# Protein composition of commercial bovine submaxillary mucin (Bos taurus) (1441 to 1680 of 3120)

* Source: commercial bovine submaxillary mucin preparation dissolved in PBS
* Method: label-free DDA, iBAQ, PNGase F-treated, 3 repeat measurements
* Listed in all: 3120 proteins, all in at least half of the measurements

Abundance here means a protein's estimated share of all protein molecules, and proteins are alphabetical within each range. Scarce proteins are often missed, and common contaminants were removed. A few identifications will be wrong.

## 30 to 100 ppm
gene_name	protein
A0A3Q1MHP4	Uncharacterized protein
AASDHPPT	L-aminoadipate-semialdehyde dehydrogenase-phosphopantetheinyl transferase
ABCE1	ABCE1 protein
ABI3BP	Fibronectin type-III domain-containing protein
ACOT2	ACOT2 protein
ADD3	Adducin 3
ANG1	Angiogenin-1
AP1M1	AP-1 complex subunit mu-1
AP3M1	AP-3 complex subunit mu-1
AS3MT	Arsenic (+3 oxidation state) methyltransferase
ASAP2	ArfGAP with SH3 domain, ankyrin repeat and PH domain 2
ATG3	Ubiquitin-like-conjugating enzyme ATG3
ATG4B	Cysteine protease ATG4B
ATG5	Autophagy protein 5
ATXN10	Ataxin-10
BHLHA15	Basic helix-loop-helix family member a15
C1QBP	Complement component 1 Q subcomponent-binding protein, mitochondrial
CA8	CA8 protein
CASP3	Caspase-3
CBFB	Core-binding factor subunit beta
CHMP3	Charged multivesicular body protein 3
COASY	Coenzyme A synthase
CORO7	Coronin-7
CSNK2B	Casein kinase II subunit beta
DCTN2	Dynactin subunit 2
DCTN5	Dynactin 4
DHX15	RNA helicase
DNAJC3	DnaJ homolog subfamily C member 3
EHD1	EH domain-containing protein 1
EIF2A	Eukaryotic translation initiation factor 2A
EIF3J	Eukaryotic translation initiation factor 3 subunit J
EIF3K	Eukaryotic translation initiation factor 3 subunit K
ENOPH1	Enolase-phosphatase E1
ERGIC1	Endoplasmic reticulum-Golgi intermediate compartment protein
ESRP1	Epithelial splicing regulatory protein 1
ETF1	Eukaryotic peptide chain release factor subunit 1
FAM114A1	Protein FAM114A2
FAM151B	FAM151B protein
FARSA	Phenylalanine--tRNA ligase alpha subunit
FDX1	Adrenodoxin, mitochondrial
FEN1	Flap endonuclease 1
FGF2	Fibroblast growth factor 2
FN1	Fibronectin
FUCA2	Alpha-L-fucosidase
GMFB	Glia maturation factor beta
GNAI3	G protein subunit alpha i3
GOLGB1	Golgin B1
GOLPH3L	Golgi phosphoprotein 3-like
HERC4	HECT and RLD domain containing E3 ubiquitin protein ligase 4
HMGB2	High mobility group protein B2
IFIT5	Interferon-induced protein with tetratricopeptide repeats 5
KIF5B	Kinesin-like protein
L3HYPDH	Trans-L-3-hydroxyproline dehydratase
LAMB1	Laminin subunit beta 1
LGALS3	Galectin
LOC100847119	Ig-like domain-containing protein
LOC504565	RING-type E3 ubiquitin transferase
LYN	Tyrosine-protein kinase
MANF	Mesencephalic astrocyte-derived neurotrophic factor
METTL27	Methyltransferase like 27
MINDY3	Ubiquitin carboxyl-terminal hydrolase MINDY-3
MMUT	Methylmalonyl-CoA mutase, mitochondrial
MOCOS	Molybdenum cofactor sulfurase
NAA15	N-alpha-acetyltransferase 15, NatA auxiliary subunit
NAA25	N-alpha-acetyltransferase 25, NatB auxiliary subunit
NAA50	N-alpha-acetyltransferase 50
NANP	N-acetylneuraminic acid phosphatase
NCBP1	Nuclear cap binding protein subunit 1
NPC2	NPC intracellular cholesterol transporter 2
NRBP1	Nuclear receptor binding protein 1
NRDC	Nardilysin convertase
NUDCD1	NudC domain-containing protein 1
NUDT21	Cleavage and polyadenylation specificity factor subunit 5
OAS1	2-5 oligoadenylate synthase
PACSIN3	Protein kinase C and casein kinase substrate in neurons 3
PALLD	Palladin, cytoskeletal associated protein
PDLIM5	PDZ and LIM domain 5
PECR	Peroxisomal trans-2-enoyl-CoA reductase
PFKP	ATP-dependent 6-phosphofructokinase
PMPCA	Mitochondrial-processing peptidase subunit alpha
POLR2G	DNA-directed RNA polymerase II subunit RPB7
PPIL4	Peptidyl-prolyl cis-trans isomerase
PPM1H	Protein phosphatase, Mg2+/Mn2+ dependent 1H
PPP1R14A	Protein phosphatase 1 regulatory inhibitor subunit 14A
PPP2R5C	Serine/threonine-protein phosphatase 2A 56 kDa regulatory subunit
PPP3CA	Protein phosphatase 3 catalytic subunit alpha
PRPF19	Pre-mRNA-processing factor 19
PRPF31	U4/U6 small nuclear ribonucleoprotein Prp31
PSMF1	Proteasome inhibitor PI31 subunit
PTPN23	Protein tyrosine phosphatase non-receptor type 23
RAB3A	Ras-related protein Rab-3A
RABGGTB	Geranylgeranyl transferase type-2 subunit beta
RDX	Radixin
RHEB	GTP-binding protein Rheb
RWDD1	RWD domain containing 1
S100A16	Protein S100-A16
SARS2	Serine--tRNA ligase, mitochondrial
SBDS	Ribosome maturation protein SBDS
SCRN1	Secernin-1
SCYL1	N-terminal kinase-like protein
SDHB	Succinate dehydrogenase [ubiquinone] iron-sulfur subunit, mitochondrial
SEPTIN6	Septin-6
SLC12A2	Solute carrier family 12 member 2
SNAPIN	SNARE-associated protein Snapin
SORBS2	Sorbin and SH3 domain containing 2
SYNGR1	Synaptogyrin 1
TBC1D23	TBC1 domain family member 23
TBC1D24	TBC1 domain family member 24
TBCC	Tubulin-specific chaperone C
TBL1XR1	TBL1X receptor 1
TC2N	Tandem C2 domains, nuclear
TMED10	Transmembrane emp24 domain-containing protein 10
TOMM70	Translocase of outer mitochondrial membrane 70
TOP1	DNA topoisomerase I
TPM2	Tropomyosin beta chain
TPRKB	TP53RK binding protein
TRIP11	Thyroid hormone receptor interactor 11
TWF2	Twinfilin actin binding protein 2
UBAC1	UBA domain containing 1
UBE2E3	Ubiquitin-conjugating enzyme E2 E3
UBE4A	Ubiquitin conjugation factor E4 A
UBFD1	UBFD1 protein
UFL1	E3 UFM1-protein ligase 1
WTAP	Pre-mRNA-splicing regulator WTAP

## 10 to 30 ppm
gene	description
ABHD11	sn-1-specific diacylglycerol lipase ABHD11
ACSS3	Acyl-CoA synthetase short-chain family member 3, mitochondrial
AFG3L2	Mitochondrial inner membrane m-AAA protease component AFG3L2
AGO1	Argonaute RISC component 1
AK2	Adenylate kinase 2, mitochondrial
ALDH5A1	Succinate-semialdehyde dehydrogenase
ALOX15B	Arachidonate 15-lipoxygenase type B
APOD	Apolipoprotein D
ARHGDIB	Rho GDP-dissociation inhibitor 2
ARHGEF1	Rho guanine nucleotide exchange factor 1
ATL3	ATL3 protein
ATP5F1C	ATP synthase F(1) complex subunit gamma, mitochondrial
BCKDHB	2-oxoisovalerate dehydrogenase subunit beta, mitochondrial
BPIFB1	BPI fold-containing family B member 1
C7	Complement component C7
CAB39L	Calcium binding protein 39 like
CDH16	Cadherin 16
CFL2	Cofilin-2
CHMP7	CHMP7 protein
CPOX	Coproporphyrinogen oxidase
CRAT	Carnitine O-acetyltransferase
CRKL	CRK like proto-onco, adaptor protein
CSNK2A2	Casein kinase II subunit alpha'
DAZAP1	DAZ associated protein 1
DCAF8	DDB1 and CUL4 associated factor 8
DDX42	RNA helicase
DIS3L2	DIS3-like exonuclease 2
DNAJC10	DnaJ homolog subfamily C member 10
EIF1AX	Eukaryotic translation initiation factor 4C
EIF4B	Eukaryotic translation initiation factor 4B
EMILIN1	Elastin microfibril interfacer 1
ENOSF1	Mitochondrial enolase superfamily member 1
ERI3	ERI1 exoribonuclease 3
ERO1A	ERO1-like protein alpha
FAM98B	Family with sequence similarity 98 member B
FBLN1	Fibulin-1
FLAD1	FAD synthase
G3BP1	Ras GTPase-activating protein-binding protein 1
GNL1	G protein nucleolar 1 (putative)
GOLGA4	Golgin A4
GOSR1	Golgi SNAP receptor complex member 1
GSK3A	[Tau protein] kinase
GSTZ1	Maleylacetoacetate isomerase
HDAC8	Histone deacetylase 8
HINT2	Adenosine 5'-monophosphoramidase HINT2
INPP1	Inositol polyphosphate 1-phosphatase
INPPL1	Phosphatidylinositol-3,4,5-trisphosphate 5-phosphatase
JMJD7	Jumonji domain containing 7
LAGE3	L antigen family member 3
LAMA2	Laminin subunit alpha 2
LARS1	Leucine--tRNA ligase
LBP	Lipopolysaccharide-binding protein
LGALS9	Galectin-9
LIN7C	Protein lin-7 homolog C
LMAN2	LMAN2 protein
LOC100299281	Quinone oxidoreductase-like protein 2
LOC784932	SERPIN domain-containing protein
LONP1	Lon protease homolog, mitochondrial
LZIC	Protein LZIC
MARS1	Methionine--tRNA ligase, cytoplasmic
MFAP5	Microfibrillar-associated protein 5
MYBBP1A	MYB binding protein 1a
MYO1C	Unconventional myosin-Ic
NFU1	NFU1 iron-sulfur cluster scaffold homolog, mitochondrial
NSFL1C	NSFL1 cofactor p47
NUDC	Nuclear migration protein nudC
NUDT14	Uridine diphosphate glucose pyrophosphatase NUDT14
NUMA1	Nuclear mitotic apparatus protein 1
OSBPL10	Oxysterol-binding protein
PAAF1	Proteasomal ATPase-associated factor 1
PAK1	Serine/threonine-protein kinase PAK 1
PDCD10	Programmed cell death 10
PDXK	Pyridoxal kinase
PLCD1	1-phosphatidylinositol 4,5-bisphosphate phosphodiesterase delta-1
POLR1C	DNA-directed RNA polymerases I and III subunit RPAC1
PPIH	Peptidyl-prolyl cis-trans isomerase H
PPP2R5D	Serine/threonine-protein phosphatase 2A 56 kDa regulatory subunit
PPP4C	Serine/threonine-protein phosphatase 4 catalytic subunit
PPP4R3A	SMK-1 domain-containing protein
PPP6C	Serine/threonine-protein phosphatase
PPP6R3	Protein phosphatase 6 regulatory subunit 3
PPT1	Palmitoyl-protein thioesterase 1
PRKCD	Protein kinase C delta type
PTMA	Prothymosin alpha
PUDP	Pseudouridine 5-phosphatase
RABEP2	Rab GTPase-binding effector protein 2
RANBP3	RAN binding protein 3
RASAL1	RAS protein activator like 1
RER1	Protein RER1
RHOC	Rho-related GTP-binding protein RhoC
RNASEH2C	Ribonuclease H2 subunit C
ROCK2	Rho-associated protein kinase 2
RPIA	Ribose-5-phosphate isomerase
RPL29	Large ribosomal subunit protein eL29
SDR39U1	Epimerase family protein SDR39U1
SGSM3	Small G protein signaling modulator 3
SH3GLB1	Endophilin-B1
SHBG	Sex hormone-binding globulin
SIRT3	NAD-dependent protein deacetylase
STAMBP	STAM binding protein
STK38L	STK38L protein
STRN3	Striatin-3
TBC1D22A	TBC1 domain family, member 22A
TBCD	Tubulin-specific chaperone D
TMED2	RNP24
TMED7	TMED7 protein
TPK1	Thiamine pyrophosphokinase 1
UAP1L1	UDP-N-acetylglucosamine pyrophosphorylase 1 like 1
UBE2F	NEDD8-conjugating enzyme UBE2F
UBE2O	Ubiquitin conjugating enzyme E2 O
UBE3A	Ubiquitin-protein ligase E3A
USE1	Vesicle transport protein USE1
USP47	Ubiquitin carboxyl-terminal hydrolase 47
UTRN	Utrophin
VPS25	Vacuolar protein-sorting-associated protein 25
VPS45	Vacuolar protein sorting 45 homolog